## Proteome of planktonic Pseudomonas aeruginosa PAO1 under low calcium (1 to 279 of 2238)

Pseudomonas aeruginosa is an opportunistic Gram-negative pathogen that chronically infects the airways of people with cystic fibrosis. Here the laboratory reference strain PAO1 was grown free-swimming (planktonic), without host cells, under the study's low-calcium condition. This culture serves as the bacterial baseline for comparison with bacteria attached to or inside airway epithelial cells.

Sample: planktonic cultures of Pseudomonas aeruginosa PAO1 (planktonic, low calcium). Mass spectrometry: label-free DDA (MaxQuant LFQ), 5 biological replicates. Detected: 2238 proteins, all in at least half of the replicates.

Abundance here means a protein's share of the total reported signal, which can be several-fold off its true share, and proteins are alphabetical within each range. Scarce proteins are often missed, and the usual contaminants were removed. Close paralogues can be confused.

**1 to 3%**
groEL, Chaperonin GroEL [P30718]
hupB, DNA-binding protein HU-beta [P05384]
oprF, Outer membrane porin F [P13794]
oprI, Major outer membrane lipoprotein [P11221]
PA0456, Probable cold-shock protein [Q9I662]
rplA, Large ribosomal subunit protein uL1 [Q9HWC6]
rplL, Large ribosomal subunit protein bL12 [Q9HWC8]
rpsP, Small ribosomal subunit protein bS16 [Q9HXP9]
tufA, Elongation factor Tu [P09591]

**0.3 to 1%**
acpP1, Acyl carrier protein 1 [O54439]
atpA, ATP synthase subunit alpha [Q9HT18]
atpD, ATP synthase subunit beta [Q9HT20]
cspA, Major cold shock protein CspA [P95459]
fliC, B-type flagellin [P72151]
fusA, Elongation factor G 1 [Q9HWD2]
groES, Co-chaperonin GroES [P30720]
ndk, Nucleoside diphosphate kinase [Q59636]
pal, Peptidoglycan-associated lipoprotein [Q9I4Z4]
pilA, Type IV major pilin protein PilA [P04739]
ppiC2, Peptidyl-prolyl cis-trans isomerase C [Q9HWK5]
rplB, Large ribosomal subunit protein uL2 [Q9HWD8]
rplC, Large ribosomal subunit protein uL3 [Q9HWD5]
rplD, Large ribosomal subunit protein uL4 [Q9HWD6]
rplE, Large ribosomal subunit protein uL5 [Q9HWE7]
rplF, Large ribosomal subunit protein uL6 [Q9HWF0]
rplI, Large ribosomal subunit protein bL9 [Q9HUN2]
rplJ, Large ribosomal subunit protein uL10 [Q9HWC7]
rplK, Large ribosomal subunit protein uL11 [Q9HWC5]
rplM, Large ribosomal subunit protein uL13 [Q9HVY2]
rplN, Large ribosomal subunit protein uL14 [Q9HWE5]
rplO, Large ribosomal subunit protein uL15 [Q9HWF4]
rplP, Large ribosomal subunit protein uL16 [Q9HWE2]
rplQ, Large ribosomal subunit protein bL17 [O52761]
rplR, Large ribosomal subunit protein uL18 [Q9HWF1]
rplS, Large ribosomal subunit protein bL19 [Q9HXQ2]
rplT, Large ribosomal subunit protein bL20 [Q9I0A2]
rplU, Large ribosomal subunit protein bL21 [Q9HVL6]
rplV, Large ribosomal subunit protein uL22 [Q9HWE0]
rplX, Large ribosomal subunit protein uL24 [Q9HWE6]
rplY, Large ribosomal subunit protein bL25 [Q9HVC4]
rpmC, Large ribosomal subunit protein uL29 [Q9HWE3]
rpmD, Large ribosomal subunit protein uL30 [Q9HWF3]
rpmE, Large ribosomal subunit protein bL31 [Q9HUD0]
rpmG, Large ribosomal subunit protein bL33 [Q9HTN9]
rpsA, Small ribosomal subunit protein bS1 [Q9HZ71]
rpsB, Small ribosomal subunit protein uS2 [O82850]
rpsC, Small ribosomal subunit protein uS3 [Q9HWE1]
rpsD, Small ribosomal subunit protein uS4 [O52759]
rpsE, Small ribosomal subunit protein uS5 [Q9HWF2]
rpsF, Small ribosomal subunit protein bS6 [Q9HUM9]
rpsG, Small ribosomal subunit protein uS7 [Q9HWD1]
rpsH, Small ribosomal subunit protein uS8 [Q9HWE9]
rpsI, Small ribosomal subunit protein uS9 [Q9HVY3]
rpsJ, Small ribosomal subunit protein uS10 [Q9HWD4]
rpsK, Small ribosomal subunit protein uS11 [Q9HWF8]
rpsL, Small ribosomal subunit protein uS12 [Q9HWD0]
rpsM, Small ribosomal subunit protein uS13 [Q9HWF7]
rpsN, Small ribosomal subunit protein uS14 [Q9HWE8]
rpsO, Small ribosomal subunit protein uS15 [Q9HV58]
rpsQ, Small ribosomal subunit protein uS17 [Q9HWE4]
rpsR, Small ribosomal subunit protein bS18 [Q9HUN0]
rpsS, Small ribosomal subunit protein uS19 [Q9HWD9]
rpsT, Small ribosomal subunit protein bS20 [Q9HVM1]
rpsU, Small ribosomal subunit protein bS21 [Q9I5V8]
sucC, Succinate--CoA ligase [ADP-forming] subunit beta [P53593]
sucD, Succinate--CoA ligase [ADP-forming] subunit alpha [Q51567]
tig, Trigger factor [Q9I2U2]
tsf, Elongation factor Ts [O82851]

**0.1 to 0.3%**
accB, Biotin carboxyl carrier protein of acetyl-CoA carboxylase [P37799]
accC, Biotin carboxylase [P37798]
aceF, Dihydrolipoyllysine-residue acetyltransferase component of pyruvate dehydrogenase complex [Q59638]
acnB, Aconitate hydratase B [Q9I2V5]
ahcY, Adenosylhomocysteinase [Q9I685]
ahpC, Alkyl hydroperoxide reductase C [Q9I6Z3]
aspC, Aspartate aminotransferase [P72173]
atpC, ATP synthase epsilon chain [Q9HT21]
atpF, ATP synthase subunit b [Q9HT16]
atpH, ATP synthase subunit delta [Q9HT17]
azu, Azurin [P00282]
dnaK, Chaperone protein DnaK [Q9HV43]
efp, Elongation factor P [Q9HZZ2]
eno, Enolase [Q9HXZ5]
erdR, Response regulator ErdR [Q9HY22]
etfA, Electron transfer flavoprotein subunit alpha [Q9HZP7]
etfB, Electron transfer flavoprotein subunit beta [Q9HZP6]
fabA, 3-hydroxydecanoyl-[acyl-carrier-protein] dehydratase [O33877]
fabB, 3-oxoacyl-[acyl-carrier-protein] synthase 1 [Q9I3B2]
fabG, 3-oxoacyl-[acyl-carrier-protein] reductase FabG [O54438]
frr, Ribosome-recycling factor [O82853]
glyA3, Serine hydroxymethyltransferase 3 [Q9HVI7]
greA, Transcription elongation factor GreA [Q9HV46]
guaB, Inosine-5'-monophosphate dehydrogenase [Q9HXM5]
hfq, RNA-binding protein Hfq [Q9HUM0]
idh, Isocitrate dehydrogenase [NADP] [Q9I0L4]
ilvC, Ketol-acid reductoisomerase (NADP(+)) [Q9HVA2]
infB, Translation initiation factor IF-2 [Q9HV55]
infC, Translation initiation factor IF-3 [Q9I0A0]
lpdG, Dihydrolipoyl dehydrogenase [Q9I3D1]
metK, S-adenosylmethionine synthase [Q9I5Z0]
mvaT, MvaT [Q9HW86]
nusG, Transcription termination/antitermination protein NusG [Q9HWC4]
oprD, Porin D [P32722]
oprE, Anaerobically-induced outer membrane porin OprE [G3XDA5]
oprG, Outer membrane protein OprG [Q9HWW1]
PA0423, UPF0312 protein PA0423 [Q9I690]
PA1053, Glycine zipper 2TM domain-containing protein [Q9I4S1]
PA1159, Probable cold-shock protein [Q9I4H8]
PA1288, Probable outer membrane protein [Q9I456]
PA1342, L-glutamate/L-aspartate-binding protein [Q9I402]
PA2667, MvaT DNA-binding domain-containing protein [Q9I0H1]
PA2760, Probable outer membrane protein [Q9I083]
PA3001, Glyceraldehyde-3-phosphate dehydrogenase [Q9HZK4]
PA3309, UspA domain-containing protein [Q9HYT5]
PA3529, Thioredoxin peroxidase [Q9HY81]
PA3647, Skp-like protein [Q9HXY5]
PA3822, Sec translocon accessory complex subunit YajC [Q9HXI0]
PA3940, Probable DNA binding protein [Q9HX76]
PA4429, Probable cytochrome c1 [Q9HVY6]
PA4431, Ubiquinol-cytochrome c reductase iron-sulfur subunit [Q9HVY4]
PA5046, NADP-dependent malic enzyme [Q9HUD3]
PA5339, RidA family protein [Q9HTL9]
pagL, Lipid A deacylase PagL [Q9HVD1]
pnp, Polyribonucleotide nucleotidyltransferase [Q9HV59]
ppa, Inorganic pyrophosphatase [Q9HWZ6]
prfA, Peptide chain release factor 1 [P42806]
prpB, 2-methylisocitrate lyase [Q9I5E2]
rplW, Large ribosomal subunit protein uL23 [Q9HWD7]
rpmB, Large ribosomal subunit protein bL28 [Q9HTN8]
rpmF, Large ribosomal subunit protein bL32 [Q9HZN4]
rpoA, DNA-directed RNA polymerase subunit alpha [O52760]
rpoB, DNA-directed RNA polymerase subunit beta [Q51561]
rpoC, DNA-directed RNA polymerase subunit beta' [Q9HWC9]
rpoZ, DNA-directed RNA polymerase subunit omega [Q9HTM1]
sdhA, Succinate dehydrogenase flavoprotein subunit [Q9I3D5]
sdhB, Succinate dehydrogenase iron-sulfur subunit [Q9I3D4]
sdhD, Succinate dehydrogenase hydrophobic membrane anchor subunit [Q9I3D6]
sodB, Superoxide dismutase [Fe] [P53641]
ssb, Single-stranded DNA-binding protein [P40947]
sucA, 2-oxoglutarate dehydrogenase E1 component [Q9I3D3]
sucB, Dihydrolipoyllysine-residue succinyltransferase component of 2-oxoglutarate dehydrogenase complex [Q9I3D2]
trxA, Thioredoxin [Q9X2T1]

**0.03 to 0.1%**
accA, Acetyl-coenzyme A carboxylase carboxyl transferase subunit alpha [Q9HXZ2]
accD, Acetyl-coenzyme A carboxylase carboxyl transferase subunit beta [Q9HZA7]
aceE, Pyruvate dehydrogenase E1 component [Q59637]
acsA1, Acetyl-coenzyme A synthetase 1 [Q9I558]
adk, Adenylate kinase [Q9HXV4]
ansB, Glutaminase-asparaginase [Q9I407]
aotJ, L-arginine-binding protein [G3XD47]
arcA, Arginine deiminase [P13981]
arcB, Ornithine carbamoyltransferase, catabolic [P08308]
arcC, Carbamate kinase [P13982]
argG, Argininosuccinate synthase [Q9HY84]
aruC, Succinylornithine transaminase/acetylornithine aminotransferase [O30508]
aspA, Aspartate ammonia-lyase [Q9HTD7]
aspS, Aspartate--tRNA(Asp/Asn) ligase [Q51422]
atpB, ATP synthase subunit a [Q9HT14]
atpG, ATP synthase gamma chain [Q9HT19]
bamB, Outer membrane protein assembly factor BamB [Q9HXJ7]
bcp, thioredoxin-dependent peroxiredoxin [Q9I4W5]
betB, NAD/NADP-dependent betaine aldehyde dehydrogenase [Q9HTJ1]
bfrB, Bacterioferritin BfrB [Q9HY79]
braC, Leucine-, isoleucine-, valine-, threonine-, and alanine-binding protein [P21175]
carA, Carbamoyl phosphate synthase small chain [P38098]
carB, Carbamoyl phosphate synthase large chain [P38100]
cc4, Cytochrome c4 [P00106]
ccoO2, Cytochrome c oxidase, cbb3-type, CcoO subunit [Q9I3G1]
ccoP1, Cbb3-type cytochrome c oxidase subunit [Q9I3G5]
clpP1, ATP-dependent Clp protease proteolytic subunit 1 [Q9I2U1]
cycB, Cytochrome c5 [Q9HTQ4]
dacC, serine-type D-Ala-D-Ala carboxypeptidase [G3XD74]
dapA, 4-hydroxy-tetrahydrodipicolinate synthase [Q9I4W3]
dapD, 2,3,4,5-tetrahydropyridine-2,6-dicarboxylate N-succinyltransferase [G3XD76]
dksA, RNA polymerase-binding transcription factor DksA [G3XD14]
dnaN, Beta sliding clamp [Q9I7C4]
dsbA, Thiol:disulfide interchange protein DsbA [P0C2B2]
ettA, Energy-dependent translational throttle protein EttA [Q9HVJ1]
fabD, Malonyl CoA-acyl carrier protein transacylase [G3XCZ6]
fabF1, 3-oxoacyl-[acyl-carrier-protein] synthase 2 [G3XDA2]
fabV, Enoyl-[acyl-carrier-protein] reductase [NADH] [Q9HZP8]
fabY, Beta-ketoacyl-[acyl-carrier-protein] synthase FabY [Q9HU15]
fabZ, 3-hydroxyacyl-[acyl-carrier-protein] dehydratase FabZ [Q9HXY7]
fba, Fructose-bisphosphate aldolase [Q9I5Y1]
fdxA, Ferredoxin 1 [Q9HY07]
fklB, Peptidyl-prolyl cis-trans isomerase [Q9HVL2]
fpr, Ferredoxin--NADP reductase [Q9HYK7]
ftsZ, Cell division protein FtsZ [P47204]
fur, Ferric uptake regulation protein [Q03456]
gatA, Glutamyl-tRNA(Gln) amidotransferase subunit A [Q9HVT8]
gcvH2, Glycine cleavage system H protein 2 [Q9HTX6]
gdhB, NAD-specific glutamate dehydrogenase [Q9HZE0]
gltA, Citrate synthase [P14165]
glyS, Glycine--tRNA ligase beta subunit [Q9I7B8]
grpE, Protein GrpE [Q9HV42]
guaA, GMP synthase [glutamine-hydrolyzing] [Q9HXM6]
gyrA, DNA gyrase subunit A [P48372]
hcp1, Protein hcp1 [Q9I747]
hemL, Glutamate-1-semialdehyde 2,1-aminomutase [P48247]
hflC, Protein HflC [Q9HUM3]
htpG, Chaperone protein HtpG [Q9I3C5]
icd, Isocitrate dehydrogenase [NADP] [Q9I0L5]
icmP, Insulin-cleaving metalloproteinase outer membrane protein [Q9HW32]
ilvE, Branched-chain-amino-acid aminotransferase [O86428]
infA, Translation initiation factor IF-1 [P65116]
iscS, Cysteine desulfurase IscS [Q9HXI8]
iscU, Iron-sulfur cluster assembly scaffold protein IscU [Q9HXI9]
lptE, LPS-assembly lipoprotein LptE [Q9HX32]
lptH, Lipopolysaccharide export system protein LptH [Q9HVV7]
lpxC, UDP-3-O-acyl-N-acetylglucosamine deacetylase [P47205]
lysC, Aspartokinase [O69077]
lysS, Lysine--tRNA ligase [Q9HXU0]
minD, Septum site-determining protein MinD [Q9HYZ6]
mreB, Cell shape-determining protein MreB [Q9HVU0]
murA, UDP-N-acetylglucosamine 1-carboxyvinyltransferase [Q9HVW7]
nrdA, Ribonucleoside-diphosphate reductase [Q9I4I1]
nrdB, Ribonucleoside-diphosphate reductase subunit beta [Q9I4I2]
nuoG, NADH-quinone oxidoreductase subunit G [Q9I0J6]
nusA, Transcription termination/antitermination protein NusA [Q9HV54]
opgG, Glucans biosynthesis protein G [Q9HUA5]
oprH, PhoP/Q and low Mg2+ inducible outer membrane protein H1 [G3XD11]
PA0045, Curli production assembly/transport component CsgG [Q9I787]
PA0070, Glycine zipper domain-containing protein [Q9I762]
PA0856, DUF2059 domain-containing protein [Q9I585]
PA1830, SCP2 domain-containing protein [Q9I2R5]
PA2734, Restriction endonuclease subunit S [Q9I0A8]
PA3190, Probable sugar-binding periplasmic protein [Q9HZ48]
PA3262, Peptidyl-prolyl cis-trans isomerase [Q9HYX8]
PA3533, Glutaredoxin [Q9HY77]
PA3801, Ancillary SecYEG translocon subunit [Q9HXJ6]
PA4333, Fumarate hydratase class I [Q9HW68]
PA4395, Cyclic di-GMP-binding protein PA4395 [Q9HW11]
PA4441, Z-ring associated protein G [Q9HVX4]
PA4453, Toluene tolerance protein [Q9HVW4]
PA4639, Lipoprotein [Q9HVF2]
PA5005, Probable carbamoyl transferase [Q9HUG0]
PA5178, Potassium binding protein Kbp [Q9HU11]
PA5201, S1 motif domain-containing protein [Q9HTY8]
PA5285, Transcriptional regulator SutA RNAP-binding domain-containing protein [Q9HTR9]
PA5445, Probable coenzyme A transferase [Q9HTC2]
pckA, Phosphoenolpyruvate carboxykinase (ATP) [Q9HTZ7]
pgk, Phosphoglycerate kinase [Q9I5Y4]
pheT, Phenylalanine--tRNA ligase beta subunit [Q9I0A4]
pilH, Protein PilH [P43501]
pilQ, Fimbrial assembly protein PilQ [P34750]
ppiB, Peptidyl-prolyl cis-trans isomerase [Q9I2U9]
ppsA, Phosphoenolpyruvate synthase [Q9I2W9]
proS, Proline--tRNA ligase [Q9I502]
prs, Ribose-phosphate pyrophosphokinase [Q9HVC5]
purA, Adenylosuccinate synthetase [Q9HUM6]
purB, Adenylosuccinate lyase [Q9I0K9]
purC, Phosphoribosylaminoimidazole-succinocarboxamide synthase [Q9I4W0]
purD, Phosphoribosylamine--glycine ligase [Q9HUV8]
purM, Phosphoribosylformylglycinamidine cyclo-ligase [Q9I513]
putA, Bifunctional protein PutA [Q9I5F6]
pykA, Pyruvate kinase [Q9HW72]
pyrG, CTP synthase [Q9HXZ4]
rdgC, Recombination-associated protein RdgC [Q9HYX7]
recA, Protein RecA [P08280]
rhlE, ATP-dependent RNA helicase RhlE [Q9I689]
rho, Transcription termination factor Rho [Q9HTV1]
ribH, 6,7-dimethyl-8-ribityllumazine synthase [Q9HWX5]
rne, Ribonuclease E [Q9HZM8]
rpoD, RNA polymerase sigma factor RpoD [P26480]
sdhC, Succinate dehydrogenase cytochrome b556 subunit [Q9I3D7]
secB, Protein-export protein SecB [Q9HU56]
secD, Protein translocase subunit SecD [Q9HXI1]
secG, Protein-export membrane protein SecG [Q9HV52]
secY, Protein translocase subunit SecY [Q9HWF5]
serA, D-3-phosphoglycerate dehydrogenase [Q9I6H5]
slyD, Peptidyl-prolyl cis-trans isomerase [Q9I5A3]
suhB, Nus factor SuhB [Q9HXI4]
tktA, Transketolase [Q9I5Y8]
tlpQ, Methyl-accepting chemotaxis protein TlpQ [Q9I0I4]
tpx, Thiol peroxidase [P57668]
typA, Large ribosomal subunit assembly factor BipA [Q9HU67]
vfr, cAMP-activated global transcriptional regulator Vfr [P55222]
wbpA, UDP-N-acetyl-D-glucosamine 6-dehydrogenase [G3XD94]
wbpB, UDP-N-acetyl-2-amino-2-deoxy-D-glucuronate oxidase [G3XD23]
wbpI, UDP-2,3-diacetamido-2,3-dideoxy-D-glucuronate 2-epimerase [G3XD61]
ychF, Ribosome-binding ATPase YchF [Q9HVC2]

Ribosomal proteins, elongation factors Tu, G and Ts, and the GroEL/GroES chaperonin make up much of the top, as expected for growing bacteria. The abundant outer-membrane lipoprotein OprI and porin OprF, the peptidoglycan-associated lipoprotein Pal and the type IV pilin PilA are also prominent.